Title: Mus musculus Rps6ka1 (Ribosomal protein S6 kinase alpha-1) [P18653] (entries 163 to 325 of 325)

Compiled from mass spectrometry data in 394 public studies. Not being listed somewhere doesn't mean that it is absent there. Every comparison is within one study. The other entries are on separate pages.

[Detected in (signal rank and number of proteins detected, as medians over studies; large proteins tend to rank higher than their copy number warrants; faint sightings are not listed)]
- naive CD4+ T cells; #2300 of 3800 (2 studies, 1600 to 3100)
- brown adipose tissue; #3000 of 6100 (3 studies, 2500 to 5000)
- cortical astrocytes; #3100 of 6500 (1 study)
- kidney; #3000 of 6000 (13 studies, middle half 1700 to 3900)
- ventral tegmental area; #2200 of 3200 (1 study)
- midbrain; #2800 of 5100 (1 study)
- cortex; #3200 of 6700 (1 study)
- induced regulatory T cells; #2400 of 3800 (1 study)
- embryonic fibroblasts; #3300 of 6800 (7 studies, 2300 to 4600)
- NIH-3T3 cells; #3300 of 6800 (1 study)
- hippocampal CA pyramidal cell layer; #2500 of 3800 (1 study)
- hippocampus; #3400 of 6600 (10 studies, middle half 3000 to 3700)
- Neuro-2a cells; #3500 of 7200 (2 studies, 2100 to 4900)
- Hepa 1-6 cells; #3700 of 7800 (1 study)
- kidney tubules; #3200 of 6100 (2 studies, 2900 to 3600)
- cerebral cortex; #3400 of 6700 (4 studies, 2100 to 5100)
- fibroblasts; #2900 of 4800 (1 study)
- corpus callosum; #2800 of 4500 (1 study)
- E0771 cells; #3300 of 6000 (1 study)
- spinal cord stem cell cultures; #3000 of 4900 (1 study)
- primary neurons; #4200 of 9200 (1 study)
- MH22a cells; #3500 of 6300 (1 study)
- preMegE bone marrow progenitors; #2900 of 4200 (1 study)
- visceral adipose tissue; #4300 of 8700 (1 study)
- subcutaneous adipose tissue; #4300 of 8700 (1 study)
- testis; #3900 of 7200 (5 studies, 2200 to 5200)
- retina; #4100 of 7500 (2 studies, 3300 to 4800)
- small cell lung cancer cells; #3900 of 5700 (1 study)
- heart; #3900 of 5600 (4 studies, 2400 to 4900)
- cortical neurons; #4300 of 6700 (2 studies, 2700 to 5800)
- skeletal muscle; #4100 of 6100 (2 studies, 2500 to 5700)
- hippocampal neurons; #4700 of 8000 (1 study)
- prefrontal cortex; #4200 of 6200 (1 study)
- kidney glomerulus; #5400 of 8800 (1 study)
- ovary; #5300 of 7900 (1 study)

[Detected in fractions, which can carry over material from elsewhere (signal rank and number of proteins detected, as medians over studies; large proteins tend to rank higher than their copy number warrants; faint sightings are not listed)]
- intestinal organoids, mitochondria; #240 of 2700 (1 study)
- spleen, integral membranes; #380 of 2200 (1 study)
- bone marrow, cytoplasm; #740 of 7300 (1 study)
- liver, extracellular matrix; #550 of 2800 (1 study)
- bone marrow neutrophils, neutrophil extracellular traps; #740 of 4600 (1 study)
- intestine, integral membranes; #500 of 1900 (1 study)
- epiblast stem cells, chromatin; #740 of 4000 (1 study)
- bone marrow neutrophils, neutrophil extracellular traps (Mus musculus with SFTS virus); #790 of 4200 (1 study)
- embryonic stem cells, cytosol; #750 of 3300 (1 study)
- lung, nuclear extract; #1200 of 7400 (1 study)
- bone marrow, membranes; #1300 of 8500 (1 study)
- embryonic stem cells, chromatin; #870 of 3500 (3 studies, 730 to 1100)
- T-cell blasts, T-cell immunological synaptosomes; #850 of 3300 (1 study)
- embryonic stem cells, nucleus; #970 of 4200 (1 study)
- embryonic stem cells, mitotic chromosomes; #910 of 3100 (1 study)
- early differentiated embryonic stem cells, chromatin; #1100 of 4200 (1 study)
- stem cells, chromatin; #1200 of 4300 (1 study)

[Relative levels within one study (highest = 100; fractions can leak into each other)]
- microglia 100, cultured microglia 47, BV-2 cells 18
- cerebellum 100, hippocampus 13, cerebral cortex 13
- bone marrow 100, large intestine 82, small intestine 74, stomach 50, down to gonadal adipose tissue 13
- dorsal spinal cord 100, paw skin 77, sciatic nerve 39, dorsal root ganglion 16
- cerebellum 100, tectum 25, septum 20, striatum 19, down to hippocampus 15

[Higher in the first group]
- primary B cells from mouse lymph nodes, activated in culture | LPS + IL-4 stimulation vs naive | 1.7-fold (n=3)
- B cells purified from lymph nodes of adult C57BL/6 mice | anti-CD40 + IL-4 (40 h) vs naive | 2.4-fold (n=3)
- B cells purified from lymph nodes of adult C57BL/6 mice | anti-IgM (40 h) vs naive | 3.7-fold (n=3)
- B cells purified from lymph nodes of adult C57BL/6 mice | anti-IgM + anti-CD40 (40 h) vs naive | 2.8-fold (n=3)
- B cells purified from lymph nodes of adult C57BL/6 mice | anti-IgM + anti-CD40 + IL-4 (40 h) vs naive | 3-fold (n=3)
- B cells purified from lymph nodes of adult C57BL/6 mice | anti-IgM + IL-4 (40 h) vs naive | 3.6-fold (n=3)
- sorted CD45-intermediate B220-intermediate IgM-negative pro- and pre-B cell precursors from bone marrow of mice | leukemia with heterozygous mutant IL7R vs control pro/pre-B cells | quantified only in IL7R het leukemia (n=3)
- brain of C57BL/6J mice | 4 weeks vs 1 week of age | 1.8-fold (n=9)
- decellularized extracellular matrix of colon from mice | DSS colitis day 80 vs healthy | 1.9-fold (n=5)
- isolated colonic epithelial cells of mice | Citrobacter rodentium infection (14 days) vs uninfected, in epithelial Dhps-deleted mice | 1.6-fold (n=3)
- corpus callosum of mice | lysolecithin lesion at 14 dpi vs no injection | 1.5-fold (n=5)
- medium conditioned for 24 h by gonadal white adipose tissue adipocytes from high-fat-diet-fed mice | medium from Atg7 knockout adipocytes vs medium from wild type adipocytes, both on high-fat diet | 1.6-fold (n=4)
- neutrophils differentiated from mouse Hoxb8 cells for 4 days vs mouse Hoxb8 cell-derived progenitors, before differentiation | day 4 neutrophils vs day 0 progenitors, control cells | 3.4-fold (n=3)
- mini-gut organoids grown from mouse Lgr5+ intestinal stem cells in Matrigel | differentiated enterocyte-like state (Wnt inhibition with IWP-2) vs crypt-like state (Wnt stimulation with CHIR99021) | 1.6-fold (n=3)
- mini-gut organoids grown in Matrigel from mouse Lgr5+ intestinal stem cells | differentiated (Wnt inhibition, IWP-2) vs crypt-like (Wnt stimulation, CHIR99021) | 1.6-fold (n=3)
- livers of 5-week-old HyD-LIR flox/flox mice | hepatocyte-specific HyD-LIR-Venus expression (Alb-Cre) vs HyD-LIR flox/flox control without Cre | 3.3-fold
- livers of adult female mice after 24 h fasting | hepatocyte Tsc1 knockout with RagA GTP vs wild type | 1.3-fold (n=4)
- cytoplasmic fraction of livers from 3-month-old C57BL/6 mice | hepatocyte-specific Atg7 knockout vs control | 2.4-fold
- cytoplasmic fraction of livers from 3-month-old C57BL/6 mice | hepatocyte Atg7 knockout with p62 S351A vs control | 2.7-fold
- liver of adult male mice | fast food-mimicking diet vs low-fat diet, both at 22 °C for 24 weeks | 1.6-fold (n=6)
- liver of mice | high-fat diet vs normal chow diet | 1.6-fold (n=8)
- lung of adult male C57BL/6 mice | LPS plus insulin vs saline control | quantified only in LPS + insulin (n=3)
- oocytes isolated from mouse ovaries | postnatal day 5 vs day 2 | 2.4-fold (n=6)
- sorted male germ cells from mouse testis | round spermatids vs late diplotene spermatocytes | 1.8-fold (n=3)

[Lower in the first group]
- whole aorta of Srf-floxed mice treated with tamoxifen | smooth muscle Srf knockout vs Cre-negative control | 1.5-fold (n=6)
- splenic CD23+ B cells from mice, purified and stimulated in vitro | TLR9 ligand added vs none, in wild-type B cells stimulated with anti-IgM and anti-CD40 | 1.4-fold (n=4)
- membrane fraction of bone marrow cells from INR leukemic mice co-cultured with bone marrow endothelial cells | Compound 27 Elovl1 inhibitor (7 days) vs vehicle | 1.6-fold (n=3)
- interscapular brown adipose tissue of mice | high-fat diet vs normal chow diet | 1.4-fold (n=4)
- primary CD4+ T cells from mice transduced with an empty vector | CD3/CD28 activation for 48 h vs non-stimulated, empty vector | 1.5-fold (n=4)
- CD8+ T cells from wild-type mice | CD3/CD28 stimulation for 48 h vs not stimulated, Foxk1 knockout | 1.7-fold (n=4)
- colon of adult C57BL/6 mice | DSS-induced colitis vs healthy control | 1.5-fold (n=2)
- EpCAM+ colonic epithelial cells sorted from distal colon of C57BL/6 mice | wild-type C. rodentium-attached cells (6 dpi) vs uninfected | 1.8-fold (n=3)
- EpCAM+ colonic epithelial cells sorted from distal colon of C57BL/6 mice | CRM12 C. rodentium-attached cells (6 dpi) vs uninfected | 1.9-fold (n=3)
- cultured mouse cells with mutant ZNG1 vs cultured mouse cells with wild-type ZNG1 | ZNG1 mutant vs wild type, both with Beng50 | 2-fold (n=4)
- immortalized mouse embryonic fibroblasts | Clpp knockout vs control, both with non-targeting siRNA | quantified only in control (n=3)
- immortalized mouse embryonic fibroblasts | Clpp knockout plus Lonp1 knockdown vs control | quantified only in control (n=3)
- mouse EPP2 pancreatic cancer cells with doxycycline-induced Cas9 | Elp3 knockout vs control, both DMSO | 1.5-fold (n=5)
- mouse EPP2 pancreatic cancer cells with doxycycline-induced Cas9 | Elp3 knockout vs control, both with 50 nM rapamycin | 1.6-fold (n=5)
- mouse embryonic stem cell-derived gastruloids | 72 h vs 0 h | 1.9-fold (n=3)
- mouse embryonic stem cell-derived gastruloids | 96 h vs 0 h | 2-fold (n=3)
- mouse embryonic stem cell-derived gastruloids | 120 h vs 0 h | 2-fold (n=3)
- immortalized bone-marrow-derived macrophages from mice | Pam3CSK4 (100 ng/mL, 6 h) vs untreated | 1.8-fold (n=3)
- immortalized bone-marrow-derived macrophages from mice | Pam3CSK4 priming then transfected Kdo2-lipid A vs untreated | 1.6-fold (n=3)
- immortalized bone-marrow-derived macrophages from mice | Pam3CSK4 priming then transfected lipid IVa vs untreated | 1.5-fold (n=3)
- kidney of C57BL/6J mice | 4 weeks vs 1 week of age | 1.5-fold (n=10)
- leukemia stem cell-enriched GFP+Kit+ bone marrow cells from mice transplanted with LSK cells transduced with an oncogene | AML1-ETO-driven vs MLL-AF9-driven leukemia | 2.1-fold (n=4)
- lung tissue of mice | bleomycin-induced fibrosis at day 28 vs healthy day 0 | 1.7-fold (n=4)
- CD11b-positive microglia isolated from cerebrum of mice | APP NL-G-F knock-in vs wild type, 6 months old | 1.5-fold (n=3)
- CD11b-positive microglia isolated from cerebrum of mice | APP NL-G-F knock-in vs wild type, 12 months old | 2.1-fold (n=3)
- MutuDC dendritic cell line from mouse | CpG vs mock | 1.5-fold (n=3)
- YFP-high sorted Purkinje neurons of mice | Mfn2 knockout vs control, at 8 weeks | 2.7-fold (n=3)
- sorted male germ cells from mouse testis | zygotene vs leptotene spermatocytes | 1.8-fold (n=3)

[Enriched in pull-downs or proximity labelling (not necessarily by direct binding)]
- acyl-biotin exchange pull-downs from immortalized mouse bone marrow-derived macrophages | hydroxylamine-treated vs no-hydroxylamine control, untreated cells | 3-fold (n=3)

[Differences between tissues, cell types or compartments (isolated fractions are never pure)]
- extracellular vesicles from mouse 4T1 breast cancer cells | MoVes vs large EVs | 3.4-fold lower (n=3)
- Mus musculus | cerebellum vs frontal cortex | 6.3-fold higher (n=8)
- Mus musculus | GFP-positive interneurons vs GFP-negative cells, both from sham mice | 6.1-fold lower (n=6)
- Mus musculus | GFP-positive interneurons vs GFP-negative cells, both sham | quantified only in GFP- sham (n=6)
- Mus musculus | dorsal spinal cord vs dorsal root ganglia | 6.2-fold higher (n=6)
- FACS-sorted cells from mouse embryonic stem cell-derived gastruloids | BFP-positive vs reporter-negative cells | 2.5-fold higher (n=3)
- Mus musculus | kidney vs brain | 1.6-fold lower (n=2)
- Mus musculus | kidney vs brain | 1.3-fold lower (n=2)
- Mus musculus nuclear extract | kidney vs liver, ZT10 | 2.6-fold higher (n=3)
- Mus musculus | liver vs brain | 1.6-fold lower (n=2)
- Mus musculus | liver vs brain | 1.7-fold lower (n=2)
- Mus musculus nuclear extract | lung vs liver, ZT7 | 3.1-fold higher (n=3)
- Mus musculus nuclear extract | lung vs liver, ZT10 | 3.7-fold higher (n=3)
- Mus musculus | mesangial cells vs endothelial cells | quantified only in endothelial (n=5)
- mouse neural stem cells | nucleus vs whole cell input | 1.5-fold lower (n=4)
- mouse neural stem cells | nucleus vs cytosol | 1.8-fold lower (n=4)
- Mus musculus | pDC vs cDC1 | 5.6-fold higher (n=4)
- Mus musculus | pDC vs cDC2 | 3.5-fold higher (n=4)
- Mus musculus T-cell blasts | TIS vs parental cell lysate | 9.9-fold higher (n=3)
- Mus musculus T-cell blasts | TIS vs parental cell lysate | 2.2-fold higher (n=3)
- Mus musculus T-cell blasts | CD8+ vs CD4+ T-cell blast lysate | 2.1-fold higher (n=3)
- Mus musculus | thymus vs spleen | 2.2-fold lower (n=3)

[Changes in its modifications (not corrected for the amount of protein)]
- S221 phosphorylation (P18653): mouse 3T3-L1 adipocytes differentiated in culture | TNF vs untreated, both unstimulated | 3.7-fold lower (n=4)
- S352 phosphorylation (P18653): 3T3-L1 adipocytes differentiated in culture from fibroblasts | insulin stimulation vs no insulin, both untreated | 6.9-fold higher (n=4)
- S352 phosphorylation (P18653): mouse 3T3-L1 adipocytes differentiated in culture | insulin (100 nM, 10 min) vs no insulin, in control cells | 2.5-fold higher (n=6)
- S352 phosphorylation (P18653): mouse 3T3-L1 adipocytes differentiated in culture | insulin (100 nM, 10 min) vs no insulin, in dexamethasone-treated cells | 1.6-fold higher (n=4)
- S352 phosphorylation (P18653): mouse 3T3-L1 adipocytes differentiated in culture | insulin (100 nM, 10 min) vs no insulin, in TNF-treated cells | 3-fold higher (n=4)
- S352 phosphorylation (P18653): mouse 3T3-L1 adipocytes differentiated in culture | insulin (100 nM, 10 min) vs no insulin, in MPQ-treated cells | 3.7-fold higher (n=4)
- S352 phosphorylation (P18653): mouse 3T3-L1 adipocytes differentiated in culture | dexamethasone vs untreated, both insulin-stimulated | 1.7-fold lower (n=4)
- S352 phosphorylation (P18653): mouse Ba/F3 pro-B cells expressing JAK2 V617F | MEK inhibitor vs DMSO | 4.4-fold lower (n=4)
- S352 phosphorylation (P18653): mouse Ba/F3 pro-B cells expressing JAK2 V617F | Ybx1 shRNA knockdown vs non-targeting shRNA | 1.6-fold lower (n=4)
- S352 phosphorylation (P18653): mouse Ba/F3 cells expressing FLT3-ITD with the insertion in the juxtamembrane domain | quizartinib (1.5 h) vs untreated | 2.7-fold lower (n=4)
- S352 phosphorylation (P18653): mouse Ba/F3 cells expressing FLT3-ITD with the insertion in the juxtamembrane domain | quizartinib (24 h) vs untreated | 3.2-fold lower (n=4)
- S352 phosphorylation (P18653): ULK1/ULK2 double knockout mouse embryonic fibroblasts | HBSS starvation (1 h) vs fed DMEM, in ULK1-re-expressing cells | 2.1-fold lower (n=5)
- S352 phosphorylation (UID42255): mouse IB10 embryonic stem cells | 0.1 Gy X-rays vs unirradiated, 24 h after irradiation | 1.7-fold higher (n=6)
- S352 phosphorylation (P18653): quiescent primary lung fibroblasts from mice, grown to confluence in culture | 32 °C vs 37 °C, both in 350 mOsm/l medium | 1.4-fold higher (n=2)
- S358 phosphorylation (P18653): 3T3-L1 adipocytes differentiated in culture from fibroblasts | BCNU and auranofin (2 h) vs untreated, both stimulated with insulin | 2.1-fold higher (n=4)
- S358 phosphorylation (P18653): mouse 3T3-L1 adipocytes differentiated in culture | insulin (100 nM, 10 min) vs no insulin, in control cells | 70-fold higher (n=6)
- S358 phosphorylation (P18653): mouse 3T3-L1 adipocytes differentiated in culture | insulin (100 nM, 10 min) vs no insulin, in dexamethasone-treated cells | quantified only in dex insulin (n=4)
- S358 phosphorylation (P18653): mouse 3T3-L1 adipocytes differentiated in culture | insulin (100 nM, 10 min) vs no insulin, in MPQ-treated cells | quantified only in MPQ insulin (n=4)
- S358 phosphorylation (P18653): mouse 3T3-L1 adipocytes differentiated in culture | chronic insulin vs untreated, both insulin-stimulated | 5.2-fold lower (n=4); this study has 2 more such comparisons
- S369 phosphorylation (P18653): 3T3-L1 adipocytes differentiated in culture from fibroblasts | BCNU and auranofin (2 h) vs untreated, both stimulated with insulin | 2.2-fold higher (n=4)
- S369 phosphorylation (P18653): mouse 3T3-L1 adipocytes differentiated in culture | insulin (100 nM, 10 min) vs no insulin, in control cells | 4.2-fold higher (n=6)
- S369 phosphorylation (P18653): mouse 3T3-L1 adipocytes differentiated in culture | insulin (100 nM, 10 min) vs no insulin, in MPQ-treated cells | quantified only in MPQ insulin (n=4)
- S369 phosphorylation (P18653): mouse 3T3-L1 adipocytes differentiated in culture | TNF vs untreated, both insulin-stimulated | 2.1-fold lower (n=4)
- S369 phosphorylation (P18653): mouse 3T3-L1 adipocytes differentiated in culture | antimycin A vs untreated, both insulin-stimulated | 1.9-fold lower (n=4)
- S369 phosphorylation (P18653): Erk1-knockout, Erk2-null mouse embryonic stem cells expressing analogue-sensitive Erk2 Q103A and inducible cRAF-ErT2 | 4OHT induction of cRAF-ErT2 (2 h) vs non-induced, both with DMSO | 3.2-fold higher (n=3)
- S369 phosphorylation (P18653): Erk1-knockout, Erk2-null mouse embryonic stem cells expressing analogue-sensitive Erk2 Q103A and inducible cRAF-ErT2 | 1-NM-PP1 vs DMSO pretreatment, both with 4OHT induction | 2.4-fold lower (n=3)
- T348 phosphorylation (P18653): 3T3-L1 adipocytes differentiated in culture from fibroblasts | insulin stimulation vs no insulin, both untreated | quantified only in control insulin (n=4)
- T348 phosphorylation (P18653): mouse Ba/F3 pro-B cells expressing JAK2 | JAK2 V617F vs wild-type JAK2, both untreated | quantified only in V617F untreated (n=4)
- T373 phosphorylation (P18653): Erk1-knockout, Erk2-null mouse embryonic stem cells expressing analogue-sensitive Erk2 Q103A and inducible cRAF-ErT2 | 4OHT induction of cRAF-ErT2 (2 h) vs non-induced, both with DMSO | 5.7-fold higher (n=3)
- T373 phosphorylation (P18653): Erk1-knockout, Erk2-null mouse embryonic stem cells expressing analogue-sensitive Erk2 Q103A and inducible cRAF-ErT2 | 1-NM-PP1 vs DMSO pretreatment, both with 4OHT induction | 4.3-fold lower (n=3)
- T562 phosphorylation (P18653): mouse embryonic stem cells grown in SILAC medium | etoposide (0.5 µM, 4 h) vs untreated | 1.8-fold higher (n=2)